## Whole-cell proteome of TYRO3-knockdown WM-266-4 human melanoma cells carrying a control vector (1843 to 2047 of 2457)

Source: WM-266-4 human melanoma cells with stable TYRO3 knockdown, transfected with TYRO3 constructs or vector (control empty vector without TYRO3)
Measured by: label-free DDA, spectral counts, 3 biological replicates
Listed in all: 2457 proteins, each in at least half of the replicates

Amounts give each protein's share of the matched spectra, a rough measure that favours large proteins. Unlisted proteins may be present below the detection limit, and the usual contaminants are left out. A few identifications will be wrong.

rank	gene name	protein id	description	abundance (ppm)	seen in
1843	DAP3	P51398	Small ribosomal subunit protein mS29	53	2/3
1844	GON7	Q9BXV9	EKC/KEOPS complex subunit GON7	53	3/3
1845	CBX8	Q9HC52	Chromobox protein homolog 8	53	3/3
1846	NDUFA5	Q16718	NADH dehydrogenase [ubiquinone] 1 alpha subcomplex subunit 5	53	3/3
1847	RBMS1	P29558	RNA-binding motif, single-stranded-interacting protein 1	53	3/3
1848	GUK1	Q16774	Guanylate kinase	53	3/3
1849	PPIL2	Q13356	RING-type E3 ubiquitin-protein ligase PPIL2	53	3/3
1850	MRPS23	Q9Y3D9	Small ribosomal subunit protein mS23	53	3/3
1851	WDR43	Q15061	WD repeat-containing protein 43	52	2/3
1852	UBA5	Q9GZZ9	Ubiquitin-like modifier-activating enzyme 5	52	2/3
1853	DRG1	Q9Y295	Developmentally-regulated GTP-binding protein 1	52	2/3
1854	GNPNAT1	Q96EK6	Glucosamine 6-phosphate N-acetyltransferase	52	2/3
1855	H1-0	P07305	Histone H1.0	52	3/3
1856	PPAN	Q9NQ55	Suppressor of SWI4 1 homolog	52	3/3
1857	DDX3Y	O15523	ATP-dependent RNA helicase DDX3Y	52	3/3
1858	RTCA	O00442	RNA 3'-terminal phosphate cyclase	52	2/3
1859	CDH2	P19022	Cadherin-2	52	3/3
1860	PRKAR2B	P31323	cAMP-dependent protein kinase type II-beta regulatory subunit	52	3/3
1861	ZFP91	Q96JP5	E3 ubiquitin-protein ligase ZFP91	52	3/3
1862	PCBD1	P61457	Pterin-4-alpha-carbinolamine dehydratase	52	2/3
1863	RTF2	Q9BY42	Replication termination factor 2	51	2/3
1864	MICOS10	Q5TGZ0	MICOS complex subunit MIC10	51	2/3
1865	ABR	Q12979	Active breakpoint cluster region-related protein	51	2/3
1866	POGLUT3	Q7Z4H8	Protein O-glucosyltransferase 3	51	2/3
1867	LUC7L	Q9NQ29	Putative RNA-binding protein Luc7-like 1	51	3/3
1868	CSNK2A2	P19784	Casein kinase II subunit alpha'	51	3/3
1869	AP2B1/AP1B1	P63010	AP-2 complex subunit beta	51	3/3
1870	FAM98B	Q52LJ0	Protein FAM98B	51	3/3
1871	INPP5F	Q9Y2H2	Phosphatidylinositide phosphatase SAC2	51	3/3
1872	VAMP3	Q15836	Vesicle-associated membrane protein 3	51	3/3
1873	CHMP2A	O43633	Charged multivesicular body protein 2a	51	3/3
1874	TMED4	Q7Z7H5	Transmembrane emp24 domain-containing protein 4	51	3/3
1875	SUPT4H1	P63272	Transcription elongation factor SPT4	51	3/3
1876	NOP16	Q9Y3C1	Nucleolar protein 16	51	3/3
1877	ARL8B	Q9NVJ2	ADP-ribosylation factor-like protein 8B	51	2/3
1878	CD109	Q6YHK3	CD109 antigen	51	2/3
1879	SORT1	Q99523	Sortilin	51	2/3
1880	MRPS27	Q92552	Small ribosomal subunit protein mS27	51	2/3
1881	SH3PXD2B	A1X283	SH3 and PX domain-containing protein 2B	50	3/3
1882	SNTB2	Q13425	Beta-2-syntrophin	50	3/3
1883	DDRGK1	Q96HY6	DDRGK domain-containing protein 1	50	3/3
1884	BMS1	Q14692	Ribosome biogenesis protein BMS1 homolog	50	3/3
1885	NDUFA8	P51970	NADH dehydrogenase [ubiquinone] 1 alpha subcomplex subunit 8	50	3/3
1886	NRDC	O43847	Nardilysin	50	2/3
1887	UBA6	A0AVT1	Ubiquitin-like modifier-activating enzyme 6	50	2/3
1888	MRPL3	P09001	Large ribosomal subunit protein uL3m	50	3/3
1889	RFC2	P35250	Replication factor C subunit 2	50	3/3
1890	KIF4A/KIF4B	O95239	Chromosome-associated kinesin KIF4A	50	3/3
1891	BIRC6	Q9NR09	Dual E2 ubiquitin-conjugating enzyme/E3 ubiquitin-protein ligase BIRC6	50	3/3
1892	ZRANB2	O95218	Zinc finger Ran-binding domain-containing protein 2	50	3/3
1893	PLRG1	O43660	Pleiotropic regulator 1	50	3/3
1894	WDR26	Q9H7D7	WD repeat-containing protein 26	50	3/3
1895	HGH1	Q9BTY7	Protein HGH1 homolog	49	3/3
1896	UAP1L1	Q3KQV9	UDP-N-acetylhexosamine pyrophosphorylase-like protein 1	49	3/3
1897	SSR2	P43308	Translocon-associated protein subunit beta	49	3/3
1898	TJP1	Q07157	Tight junction protein 1	49	2/3
1899	MFAP1	P55081	Microfibrillar-associated protein 1	49	2/3
1900	CCDC124	Q96CT7	Coiled-coil domain-containing protein 124	49	2/3
1901	DHX16	O60231	Pre-mRNA-splicing factor ATP-dependent RNA helicase DHX16	49	2/3
1902	MTA1	Q13330	Metastasis-associated protein MTA1	49	2/3
1903	RAB3GAP2	Q9H2M9	Rab3 GTPase-activating protein non-catalytic subunit	49	2/3
1904	ACTA1	P68133	Actin, alpha skeletal muscle	49	2/3
1905	BIN1	O00499	Myc box-dependent-interacting protein 1	49	3/3
1906	TP53RK	Q96S44	EKC/KEOPS complex subunit TP53RK	49	3/3
1907	AAAS	Q9NRG9	Aladin	49	3/3
1908	POGZ	Q7Z3K3	Pogo transposable element with ZNF domain	49	3/3
1909	RAB35	Q15286	Ras-related protein Rab-35	49	3/3
1910	MRPL46	Q9H2W6	Large ribosomal subunit protein mL46	49	3/3
1911	CUTA	O60888	Protein CutA	48	2/3
1912	YY1	P25490	Transcriptional repressor protein YY1	48	2/3
1913	NOL10	Q9BSC4	Nucleolar protein 10	48	2/3
1914	LANCL2	Q9NS86	LanC-like protein 2	48	3/3
1915	PUS7	Q96PZ0	Pseudouridylate synthase 7 homolog	48	3/3
1916	EXOSC6	Q5RKV6	Exosome complex component MTR3	48	3/3
1917	AP3S1	Q92572	AP-3 complex subunit sigma-1	48	3/3
1918	PPIC	P45877	Peptidyl-prolyl cis-trans isomerase C	48	3/3
1919	MLEC	Q14165	Malectin	47	2/3
1920	NAGK	Q9UJ70	N-acetyl-D-glucosamine kinase	47	2/3
1921	OGT	O15294	UDP-N-acetylglucosamine--peptide N-acetylglucosaminyltransferase 110 kDa subunit	47	3/3
1922	CCAR1	Q8IX12	Cell division cycle and apoptosis regulator protein 1	47	3/3
1923	COL4A2	P08572	Collagen alpha-2(IV) chain	47	3/3
1924	SNX5	Q9Y5X3	Sorting nexin-5	47	3/3
1925	ARFGAP2/ARFGAP3	Q8N6H7	ADP-ribosylation factor GTPase-activating protein 2	47	2/3
1926	TNS3	Q68CZ2	Tensin-3	47	2/3
1927	PML	P29590	Protein PML	46	2/3
1928	PDP1	Q9P0J1	[Pyruvate dehydrogenase [acetyl-transferring]]-phosphatase 1, mitochondrial	46	2/3
1929	GLUL	P15104	Glutamine synthetase	46	2/3
1930	HDHD5	Q9BXW7	Haloacid dehalogenase-like hydrolase domain-containing 5	46	2/3
1931	STK24	Q9Y6E0	Serine/threonine-protein kinase 24	46	2/3
1932	MRPL19	P49406	Large ribosomal subunit protein bL19m	46	3/3
1933	VPS45	Q9NRW7	Vacuolar protein sorting-associated protein 45	46	3/3
1934	ESYT2	A0FGR8	Extended synaptotagmin-2	46	3/3
1935	FAF2	Q96CS3	FAS-associated factor 2	46	3/3
1936	MCFD2	Q8NI22	Multiple coagulation factor deficiency protein 2	46	3/3
1937	AFG2A	Q8NB90	ATPase family gene 2 protein homolog A	46	2/3
1938	LAMP2	P13473	Lysosome-associated membrane glycoprotein 2	46	2/3
1939	SPATS2	Q86XZ4	Spermatogenesis-associated serine-rich protein 2	46	3/3
1940	GALNT2	Q10471	Polypeptide N-acetylgalactosaminyltransferase 2	46	3/3
1941	CBX5	P45973	Chromobox protein homolog 5	45	3/3
1942	UPP1	Q16831	Uridine phosphorylase 1	45	3/3
1943	KPNA3	O00505	Importin subunit alpha-4	45	3/3
1944	GTF2F2	P13984	General transcription factor IIF subunit 2	45	3/3
1945	YME1L1	Q96TA2	ATP-dependent zinc metalloprotease YME1L1	45	3/3
1946	RAVER1	Q8IY67	Ribonucleoprotein PTB-binding 1	45	3/3
1947	CYB5R1	Q9UHQ9	NADH-cytochrome b5 reductase 1	45	3/3
1948	REPS1	Q96D71	RalBP1-associated Eps domain-containing protein 1	45	3/3
1949	TOLLIP	Q9H0E2	Toll-interacting protein	45	3/3
1950	FKBP2	P26885	Peptidyl-prolyl cis-trans isomerase FKBP2	45	2/3
1951	KRT8	P05787	Keratin, type II cytoskeletal 8	45	2/3
1952	MED15	Q96RN5	Mediator of RNA polymerase II transcription subunit 15	45	3/3
1953	ARFGAP1	Q8N6T3	ADP-ribosylation factor GTPase-activating protein 1	45	3/3
1954	NDUFS2	O75306	NADH dehydrogenase [ubiquinone] iron-sulfur protein 2, mitochondrial	45	3/3
1955	CENPV	Q7Z7K6	Centromere protein V	45	3/3
1956	UCHL3	P15374	Ubiquitin carboxyl-terminal hydrolase isozyme L3	45	3/3
1957	UQCC2	Q9BRT2	Ubiquinol-cytochrome c reductase complex assembly factor 2	45	3/3
1958	UQCRQ	O14949	Cytochrome b-c1 complex subunit 8	45	3/3
1959	PHOX2B	Q99453	Paired mesoderm homeobox protein 2B	45	3/3
1960	NHLRC2	Q8NBF2	NHL repeat-containing protein 2	44	3/3
1961	MRPL39	Q9NYK5	Large ribosomal subunit protein mL39	44	3/3
1962	REEP5	Q00765	Receptor expression-enhancing protein 5	44	2/3
1963	PRKAA1	Q13131	5'-AMP-activated protein kinase catalytic subunit alpha-1	44	2/3
1964	PPP4R3A	Q6IN85	Serine/threonine-protein phosphatase 4 regulatory subunit 3A	44	2/3
1965	PIP4K2C	Q8TBX8	Phosphatidylinositol 5-phosphate 4-kinase type-2 gamma	44	2/3
1966	POTEKP	Q9BYX7	Putative beta-actin-like protein 3	44	3/3
1967	NDUFA13	Q9P0J0	NADH dehydrogenase [ubiquinone] 1 alpha subcomplex subunit 13	44	3/3
1968	GAR1	Q9NY12	H/ACA ribonucleoprotein complex subunit 1	44	3/3
1969	FNTA	P49354	Protein farnesyltransferase/geranylgeranyltransferase type-1 subunit alpha	44	3/3
1970	C12orf57	Q99622	Protein C10	44	3/3
1971	PWP1	Q13610	Periodic tryptophan protein 1 homolog	44	3/3
1972	NLE1	Q9NVX2	Notchless protein homolog 1	44	3/3
1973	VAMP2	P63027	Vesicle-associated membrane protein 2	44	3/3
1974	SLC4A2	P04920	Anion exchange protein 2	44	3/3
1975	MRPL41	Q8IXM3	Large ribosomal subunit protein mL41	44	3/3
1976	RNF20	Q5VTR2	E3 ubiquitin-protein ligase BRE1A	44	3/3
1977	NUDT4B/NUDT4	A0A024RBG1	Diphosphoinositol polyphosphate phosphohydrolase NUDT4B	44	3/3
1978	RAP2B	P61225	Ras-related protein Rap-2b	43	2/3
1979	DCTD	P32321	Deoxycytidylate deaminase	43	2/3
1980	POLR2H	P52434	DNA-directed RNA polymerases I, II, and III subunit RPABC3	43	2/3
1981	TRMT10C	Q7L0Y3	tRNA methyltransferase 10 homolog C	43	2/3
1982	PITPNA	Q00169	Phosphatidylinositol transfer protein alpha isoform	43	2/3
1983	VPS28	Q9UK41	Vacuolar protein sorting-associated protein 28 homolog	43	2/3
1984	UFL1	O94874	E3 UFM1-protein ligase 1	43	2/3
1985	WDR82	Q6UXN9	WD repeat-containing protein 82	43	2/3
1986	NOP53	Q9NZM5	Ribosome biogenesis protein NOP53	43	3/3
1987	IDH3G	P51553	Isocitrate dehydrogenase [NAD] subunit gamma, mitochondrial	43	3/3
1988	RRP8	O43159	Ribosomal RNA-processing protein 8	43	3/3
1989	BAIAP2L2	Q6UXY1	BAR/IMD domain-containing adapter protein 2-like 2	43	3/3
1990	SH3KBP1	Q96B97	SH3 domain-containing kinase-binding protein 1	43	3/3
1991	HK2	P52789	Hexokinase-2	43	3/3
1992	ACO1	P21399	Cytoplasmic aconitate hydratase	43	3/3
1993	NME3	Q13232	Nucleoside diphosphate kinase 3	43	3/3
1994	MT-ATP8	P03928	ATP synthase F(0) complex subunit 8	43	3/3
1995	SH3TC2	Q8TF17	SH3 domain and tetratricopeptide repeat-containing protein 2	43	3/3
1996	NT5C	Q8TCD5	5'(3')-deoxyribonucleotidase, cytosolic type	43	3/3
1997	DHTKD1	Q96HY7	2-oxoadipate dehydrogenase complex component E1	43	3/3
1998	PEX19	P40855	Peroxisomal biogenesis factor 19	43	3/3
1999	TOM1	O60784	Target of Myb1 membrane trafficking protein	43	2/3
2000	NSDHL	Q15738	Sterol-4-alpha-carboxylate 3-dehydrogenase, decarboxylating	43	2/3
2001	RPAP3	Q9H6T3	RNA polymerase II-associated protein 3	43	2/3
2002	UBA3	Q8TBC4	NEDD8-activating enzyme E1 catalytic subunit	42	2/3
2003	GRN	P28799	Progranulin	42	2/3
2004	TMED5	Q9Y3A6	Transmembrane emp24 domain-containing protein 5	42	2/3
2005	PDHX	O00330	Pyruvate dehydrogenase protein X component, mitochondrial	42	3/3
2006	RPE	Q96AT9	Ribulose-phosphate 3-epimerase	42	3/3
2007	ASB9	Q96DX5	Ankyrin repeat and SOCS box protein 9	42	3/3
2008	DPP9	Q86TI2	Dipeptidyl peptidase 9	42	3/3
2009	ARFGAP3	Q9NP61	ADP-ribosylation factor GTPase-activating protein 3	42	2/3
2010	CDC123	O75794	Translation initiation factor eIF2 assembly protein	42	2/3
2011	GIGYF2	Q6Y7W6	GRB10-interacting GYF protein 2	42	2/3
2012	PPP2CB	P62714	Serine/threonine-protein phosphatase 2A catalytic subunit beta isoform	42	2/3
2013	SLC39A14	Q15043	Metal cation symporter ZIP14	42	2/3
2014	NCAPH	Q15003	Condensin complex subunit 2	41	3/3
2015	P4HA2	O15460	Prolyl 4-hydroxylase subunit alpha-2	41	3/3
2016	UBL4A	P11441	Ubiquitin-like protein 4A	41	3/3
2017	CAPG	P40121	Macrophage-capping protein	41	3/3
2018	PPP2R5E	Q16537	Serine/threonine-protein phosphatase 2A 56 kDa regulatory subunit epsilon isoform	41	2/3
2019	ADD1	P35611	Alpha-adducin	41	2/3
2020	PTGES2	Q9H7Z7	Prostaglandin E synthase 2	41	2/3
2021	MTX1	Q13505	Metaxin-1	41	2/3
2022	PPP6C	O00743	Serine/threonine-protein phosphatase 6 catalytic subunit	41	3/3
2023	CHP1	Q99653	Calcineurin B homologous protein 1	41	3/3
2024	PSME4	Q14997	Proteasome activator complex subunit 4	41	3/3
2025	ERLIN1/ERLIN2	O75477	Erlin-1	41	3/3
2026	MRPL45	Q9BRJ2	Large ribosomal subunit protein mL45	41	3/3
2027	KIF2C	Q99661	Kinesin-like protein KIF2C	41	3/3
2028	APOL2	Q9BQE5	Apolipoprotein L2	41	3/3
2029	EIF1AD	Q8N9N8	Probable RNA-binding protein EIF1AD	41	3/3
2030	PRKACA	P17612	cAMP-dependent protein kinase catalytic subunit alpha	41	3/3
2031	HTATSF1	O43719	17S U2 SnRNP complex component HTATSF1	41	3/3
2032	SVIL	O95425	Supervillin	41	3/3
2033	NDUFB1	O75438	NADH dehydrogenase [ubiquinone] 1 beta subcomplex subunit 1	40	3/3
2034	PRPSAP2	O60256	Phosphoribosyl pyrophosphate synthase-associated protein 2	40	2/3
2035	SNX9	Q9Y5X1	Sorting nexin-9	40	2/3
2036	SAP30BP	Q9UHR5	SAP30-binding protein	40	2/3
2037	WDR55	Q9H6Y2	WD repeat-containing protein 55	40	2/3
2038	POLR1A	O95602	DNA-directed RNA polymerase I subunit RPA1	40	3/3
2039	CWC15	Q9P013	Spliceosome-associated protein CWC15 homolog	40	3/3
2040	AP2A2/AP2A1	O94973	AP-2 complex subunit alpha-2	40	2/3
2041	MRPS6	P82932	Small ribosomal subunit protein bS6m	40	2/3
2042	RDH11	Q8TC12	Retinol dehydrogenase 11	40	3/3
2043	ZW10	O43264	Centromere/kinetochore protein zw10 homolog	40	3/3
2044	TECR	Q9NZ01	Very-long-chain enoyl-CoA reductase	40	3/3
2045	GLRX5	Q86SX6	Glutaredoxin-related protein 5, mitochondrial	40	3/3
2046	APIP	Q96GX9	Methylthioribulose-1-phosphate dehydratase	39	2/3
2047	WDR81	Q562E7	WD repeat-containing protein 81	39	2/3